**Sus scrofa KRT7 – Keratin 7 [A0A287AG48]**

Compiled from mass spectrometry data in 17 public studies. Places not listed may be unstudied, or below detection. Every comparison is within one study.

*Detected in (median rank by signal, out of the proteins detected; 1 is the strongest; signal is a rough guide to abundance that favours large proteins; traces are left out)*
  jejunum | rank 7 of 3500 (1 study)
  stomach fundus | rank 6 of 2400 (1 study)
  ileum | rank 9 of 3300 (1 study)
  pancreatic ductal organoids | rank 15 of 8300 (1 study)
  proximal colon | rank 11 of 3500 (1 study)
  distal colon | rank 13 of 3200 (1 study)
  stomach pylorus | rank 16 of 3000 (1 study)
  anterior pituitary cells | rank 27 of 6400 (1 study)
  cecum | rank 57 of 3500 (1 study)
  duodenum | rank 89 of 3500 (1 study)
  endometrium | rank 130 of 5100 (1 study)
  breast | rank 120 of 2200 (1 study)
  IPEC-J2 cells | rank 150 of 2000 (1 study)
  lung | rank 290 of 6100 (1 study)
  IPEC-J2 cells (Sus scrofa with Salmonella enterica) | rank 200 of 2100 (1 study)
  ileal contents | rank 75 of 270 (1 study)
  vocal fold | rank 220 of 1600 (1 study)
  pancreas | rank 520 of 6500 (2 studies, 250 to 800)
  kidney | rank 440 of 3300 (1 study)
  lung | rank 460 of 2800 (2 studies, 92 to 830)
  fermented sausage (Sus scrofa with Lactococcus lactis) | rank 480 of 1900 (1 study)
  liver | rank 3700 of 5600 (1 study)

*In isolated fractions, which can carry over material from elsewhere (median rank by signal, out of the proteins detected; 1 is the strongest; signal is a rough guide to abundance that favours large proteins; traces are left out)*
  seminal plasma, extracellular vesicles | rank 270 of 1700 (1 study)
  breast, decellularized extracellular matrix | rank 260 of 1300 (1 study)

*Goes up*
  born to hyperglycemic mothers vs born to normoglycemic mothers — liver of 3-day-old wild-type piglets — 1.5× (n=9)